# Protein abundance in human Hs68 dermal fibroblasts in standard culture (rows 1–230 of 1151)

Hs68 is a fibroblast line derived from normal human skin. The cells were cultured in ordinary serum-containing medium without conditioned medium from melanoma cells, and whole-cell lysates were analysed by label-free proteomics. This was the unstimulated reference for testing how melanoma-secreted factors reprogram stromal fibroblasts.

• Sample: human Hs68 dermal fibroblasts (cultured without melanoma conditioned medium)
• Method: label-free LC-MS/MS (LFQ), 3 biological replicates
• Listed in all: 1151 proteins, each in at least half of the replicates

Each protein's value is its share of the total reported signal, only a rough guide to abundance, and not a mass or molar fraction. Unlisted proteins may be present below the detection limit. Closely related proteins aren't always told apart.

Gene,Description,Amount (%)
ACTG1,"Actin, cytoplasmic 2",7.6
FLNA,Filamin-A,4.8
MYH9,Myosin-9,3.9
PKM,Pyruvate kinase PKM,3.1
ANXA2/ANXA2P2,Annexin A2,2.9
TAGLN,Transgelin,2.8
GAPDH,Glyceraldehyde-3-phosphate dehydrogenase,2.4
LGALS1,Galectin-1,2.1
ACTN4,Alpha-actinin-4,1.9
ALDH1A1,Aldehyde dehydrogenase 1A1,1.5
FLNC,Filamin-C,1.4
ANXA1,Annexin A1,1.4
LDHA,L-lactate dehydrogenase A chain,1.4
ALDOA,Fructose-bisphosphate aldolase A,1.3
TAGLN2,Transgelin-2,1.2
ENO1,Alpha-enolase,1.2
ANXA5,Annexin A5,1.1
TPI1,Triosephosphate isomerase,1.1
CFL1,Cofilin-1,1.1
PRDX6,Peroxiredoxin-6,1.1
PGK1,Phosphoglycerate kinase 1,0.98
EEF2,Elongation factor 2,0.98
VCL,Vinculin,0.97
MSN,Moesin,0.96
TLN1,Talin-1,0.96
ACTN1,Alpha-actinin-1,0.95
EEF1A1/EEF1A1P5,Elongation factor 1-alpha 1,0.82
HSPA8,Heat shock cognate 71 kDa protein,0.75
PRDX1,Peroxiredoxin-1,0.7
PDIA3,Protein disulfide-isomerase A3,0.69
CSRP1,Cysteine and glycine-rich protein 1,0.68
PFN1,Profilin-1,0.67
AHNAK,Neuroblast differentiation-associated protein AHNAK,0.66
MYL6,Myosin light polypeptide 6,0.56
CALD1,Caldesmon,0.56
PPIA,Peptidyl-prolyl cis-trans isomerase A,0.55
COL1A2,Collagen alpha-2(I) chain,0.55
UCHL1,Ubiquitin carboxyl-terminal hydrolase isozyme L1,0.54
COL1A1,Collagen alpha-1(I) chain,0.52
ACTC1/ACTA1,"Actin, alpha cardiac muscle 1",0.5
FHL1,Four and a half LIM domains protein 1,0.5
CAP1,Adenylyl cyclase-associated protein 1,0.48
TPM1,Tropomyosin alpha-1 chain,0.46
GSN,Gelsolin,0.46
ANXA6,Annexin A6,0.45
PPIB,Peptidyl-prolyl cis-trans isomerase B,0.45
NME2,Nucleoside diphosphate kinase B,0.44
HSPA5,Endoplasmic reticulum chaperone BiP,0.43
TGM2,Protein-glutamine gamma-glutamyltransferase 2,0.42
SERPINH1,Serpin H1,0.42
LDHB,L-lactate dehydrogenase B chain,0.41
TPM3,Tropomyosin alpha-3 chain,0.39
LASP1,LIM and SH3 domain protein 1,0.37
CLTC,Clathrin heavy chain 1,0.36
S100A11,Protein S100-A11,0.36
WDR1,WD repeat-containing protein 1,0.36
TKT,Transketolase,0.35
TMSB4X,Thymosin beta-4,0.34
P4HB,Protein disulfide-isomerase,0.32
CLIC4,Chloride intracellular channel protein 4,0.31
HSPB1,Heat shock protein beta-1,0.31
YWHAZ,14-3-3 protein zeta/delta,0.3
PGAM1,Phosphoglycerate mutase 1,0.29
FSCN1,Fascin,0.29
S100A6,Protein S100-A6,0.28
CLIC1,Chloride intracellular channel protein 1,0.27
COTL1,Coactosin-like protein,0.27
TPM4,Tropomyosin alpha-4 chain,0.26
MYL12A/MYL12B,Myosin regulatory light chain 12A,0.26
GDI2,Rab GDP dissociation inhibitor beta,0.26
FKBP10,Peptidyl-prolyl cis-trans isomerase FKBP10,0.25
PEBP1,Phosphatidylethanolamine-binding protein 1,0.25
MVP,Major vault protein,0.25
FLNB,Filamin-B,0.24
GSTP1,Glutathione S-transferase P,0.24
GPI,Glucose-6-phosphate isomerase,0.23
TXNRD1,"Thioredoxin reductase 1, cytoplasmic",0.23
UBA1,Ubiquitin-like modifier-activating enzyme 1,0.22
TXN,Thioredoxin,0.22
MT2A/MT1X/MT1G,Metallothionein-2,0.22
CALM3/CALM2/CALM1,Calmodulin-3,0.21
GSTO1,Glutathione S-transferase omega-1,0.21
MARCKS,Myristoylated alanine-rich C-kinase substrate,0.2
DYNC1H1,Cytoplasmic dynein 1 heavy chain 1,0.2
DPYSL2,Dihydropyrimidinase-related protein 2,0.18
ZYX,Zyxin,0.18
ACTR3,Actin-related protein 3,0.17
SOD1,Superoxide dismutase [Cu-Zn],0.17
TPT1,Translationally-controlled tumor protein,0.17
PAPSS2,Bifunctional 3'-phosphoadenosine 5'-phosphosulfate synthase 2,0.17
EZR,Ezrin,0.17
COL12A1,Collagen alpha-1(XII) chain,0.17
HSPA1B/HSPA1A,Heat shock 70 kDa protein 1B,0.16
SND1,Staphylococcal nuclease domain-containing protein 1,0.16
STIP1,Stress-induced-phosphoprotein 1,0.16
ARHGDIA,Rho GDP-dissociation inhibitor 1,0.16
EIF5A/EIF5AL1,Eukaryotic translation initiation factor 5A-1,0.16
RACK1,Small ribosomal subunit protein RACK1,0.15
ACLY,ATP-citrate synthase,0.15
TALDO1,Transaldolase,0.15
CCT8,T-complex protein 1 subunit theta,0.15
SH3BGRL3,SH3 domain-binding glutamic acid-rich-like protein 3,0.15
EIF4A1,Eukaryotic initiation factor 4A-I,0.15
VIM,Vimentin,0.15
DSTN,Destrin,0.14
RAN,GTP-binding nuclear protein Ran,0.14
PLIN3,Perilipin-3,0.14
PDLIM1,PDZ and LIM domain protein 1,0.14
PARK7,Parkinson disease protein 7,0.14
G6PD,Glucose-6-phosphate 1-dehydrogenase,0.14
MDH1,"Malate dehydrogenase, cytoplasmic",0.13
PLS3,Plastin-3,0.13
S100A4,Protein S100-A4,0.13
EEF1G,Elongation factor 1-gamma,0.13
TXNDC5,Thioredoxin domain-containing protein 5,0.13
IGFBP5,Insulin-like growth factor-binding protein 5,0.13
YWHAE,14-3-3 protein epsilon,0.12
CCT2,T-complex protein 1 subunit beta,0.12
ARPC2,Actin-related protein 2/3 complex subunit 2,0.12
CCT3,T-complex protein 1 subunit gamma,0.12
GARS1,Glycine--tRNA ligase,0.12
PRDX2,Peroxiredoxin-2,0.12
HSPA4,Heat shock 70 kDa protein 4,0.12
PGD,"6-phosphogluconate dehydrogenase, decarboxylating",0.11
LMNA,Prelamin-A/C,0.11
MIF,Macrophage migration inhibitory factor,0.11
RTN4,Reticulon-4,0.11
FASN,Fatty acid synthase,0.11
CCT5,T-complex protein 1 subunit epsilon,0.11
PDCD6IP,Programmed cell death 6-interacting protein,0.11
AKR1B1,Aldo-keto reductase family 1 member B1,0.11
AARS1,"Alanine--tRNA ligase, cytoplasmic",0.11
PLEC,Plectin,0.11
PA2G4,Proliferation-associated protein 2G4,0.11
SPTAN1,"Spectrin alpha chain, non-erythrocytic 1",0.11
SEPTIN2,Septin-2,0.1
PCBP1,Poly(rC)-binding protein 1,0.1
CTSB,Cathepsin B,0.1
LGALS3,Galectin-3,0.1
ACTR2,Actin-related protein 2,0.1
TUBA1B/TUBA4A,Tubulin alpha-1B chain,0.098
P4HA1,Prolyl 4-hydroxylase subunit alpha-1,0.097
AHCY,Adenosylhomocysteinase,0.096
HINT1,Adenosine 5'-monophosphoramidase HINT1,0.093
SEPTIN9,Septin-9,0.093
NNMT,Nicotinamide N-methyltransferase,0.092
SEPTIN7,Septin-7,0.092
CCT4,T-complex protein 1 subunit delta,0.091
TCP1,T-complex protein 1 subunit alpha,0.09
ARPC1B,Actin-related protein 2/3 complex subunit 1B,0.09
CAPZA1,F-actin-capping protein subunit alpha-1,0.089
PYGB,"Glycogen phosphorylase, brain form",0.089
PPP2R1A,Serine/threonine-protein phosphatase 2A 65 kDa regulatory subunit A alpha isoform,0.087
EEA1,Early endosome antigen 1,0.087
MAP4,Microtubule-associated protein 4,0.087
LMCD1,LIM and cysteine-rich domains protein 1,0.086
CSRP2,Cysteine and glycine-rich protein 2,0.086
PHGDH,D-3-phosphoglycerate dehydrogenase,0.085
SEPTIN11,Septin-11,0.084
PLOD2,"Procollagen-lysine,2-oxoglutarate 5-dioxygenase 2",0.084
SEC23A,Protein transport protein Sec23A,0.084
NANS,N-acetylneuraminate-9-phosphate synthase,0.084
EEF1D,Elongation factor 1-delta,0.083
ATIC,Bifunctional purine biosynthesis protein ATIC,0.082
RAD23B,UV excision repair protein RAD23 homolog B,0.081
CORO1C,Coronin-1C,0.081
WARS1,"Tryptophan--tRNA ligase, cytoplasmic",0.079
ADH5,Alcohol dehydrogenase class-3,0.079
HSP90B1,Endoplasmin,0.079
RPS27A/UBA52/UBB/…,Ubiquitin-ribosomal protein eS31 fusion protein,0.078
RPSA,Small ribosomal subunit protein uS2,0.076
SCP2,Sterol carrier protein 2,0.075
FKBP1A,Peptidyl-prolyl cis-trans isomerase FKBP1A,0.075
FHL2,Four and a half LIM domains protein 2,0.075
CNN1,Calponin-1,0.074
PSAT1,Phosphoserine aminotransferase,0.074
MYH10,Myosin-10,0.074
CCT7,T-complex protein 1 subunit eta,0.074
SPTBN1,"Spectrin beta chain, non-erythrocytic 1",0.074
HSP90AB1,Heat shock protein HSP 90-beta,0.074
PEA15,Astrocytic phosphoprotein PEA-15,0.073
HNRNPA2B1,Heterogeneous nuclear ribonucleoproteins A2/B1,0.073
TUBB4B,Tubulin beta-4B chain,0.073
GANAB,Neutral alpha-glucosidase AB,0.072
YARS1,"Tyrosine--tRNA ligase, cytoplasmic",0.072
UGP2,UTP--glucose-1-phosphate uridylyltransferase,0.071
PDLIM7,PDZ and LIM domain protein 7,0.071
CNN2,Calponin-2,0.07
CAPZB,F-actin-capping protein subunit beta,0.07
CCT6A,T-complex protein 1 subunit zeta,0.07
CFL2,Cofilin-2,0.067
PDLIM5,PDZ and LIM domain protein 5,0.067
COL6A3,Collagen alpha-3(VI) chain,0.065
MTHFD1,"C-1-tetrahydrofolate synthase, cytoplasmic",0.065
YWHAG,14-3-3 protein gamma,0.064
UBE2L3/UBE2L5,Ubiquitin-conjugating enzyme E2 L3,0.064
CCN1,CCN family member 1,0.063
MTPN,Myotrophin,0.063
TGFBI,Transforming growth factor-beta-induced protein ig-h3,0.062
TARS1,"Threonine--tRNA ligase 1, cytoplasmic",0.061
YWHAB,14-3-3 protein beta/alpha,0.061
PRDX4,Peroxiredoxin-4,0.061
EEF1B2,Elongation factor 1-beta,0.061
PRDX5,"Peroxiredoxin-5, mitochondrial",0.061
ANXA4,Annexin A4,0.061
HYOU1,Hypoxia up-regulated protein 1,0.06
HARS1,"Histidine--tRNA ligase, cytoplasmic",0.06
PRKDC,DNA-dependent protein kinase catalytic subunit,0.058
VCP,Transitional endoplasmic reticulum ATPase,0.058
ANXA11,Annexin A11,0.058
HSPB6,Heat shock protein beta-6,0.058
NARS1,"Asparagine--tRNA ligase, cytoplasmic",0.057
ARPC5,Actin-related protein 2/3 complex subunit 5,0.057
BASP1,Brain acid soluble protein 1,0.057
GBE1,"1,4-alpha-glucan-branching enzyme",0.057
CAT,Catalase,0.057
RNPEP,Aminopeptidase B,0.057
PSME1,Proteasome activator complex subunit 1,0.056
SNX3,Sorting nexin-3,0.056
MYDGF,Myeloid-derived growth factor,0.056
MANF,Mesencephalic astrocyte-derived neurotrophic factor,0.055
UGDH,UDP-glucose 6-dehydrogenase,0.054
IQGAP1,Ras GTPase-activating-like protein IQGAP1,0.054
PSMA1,Proteasome subunit alpha type-1,0.054
CAND1,Cullin-associated NEDD8-dissociated protein 1,0.053
ESD,S-formylglutathione hydrolase,0.053
GLO1,Lactoylglutathione lyase,0.052
HNRNPD,Heterogeneous nuclear ribonucleoprotein D0,0.051
SARS1,"Serine--tRNA ligase, cytoplasmic",0.051
PCBP2,Poly(rC)-binding protein 2,0.051

Actin-binding and contractile proteins such as filamin A, non-muscle myosin 9, transgelin and caldesmon rank highly, alongside type I collagen chains and the collagen chaperone SERPINH1, which is typical of fibroblasts. The muscle-type alpha-actin entry probably draws on peptides shared among actin isoforms, including the smooth-muscle actin found in myofibroblast-like cells.